**Histidine triad (HIT) family protein (MGAL_10B094417) in Mytilus galloprovincialis**

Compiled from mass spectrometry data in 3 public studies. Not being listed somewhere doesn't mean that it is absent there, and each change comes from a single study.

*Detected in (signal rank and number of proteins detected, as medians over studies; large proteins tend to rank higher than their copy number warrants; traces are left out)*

  hemocytes | rank 510 of 1100 (1 study)
  gill | rank 1100 of 3600 (1 study)
  oocytes | rank 1700 of 2700 (1 study)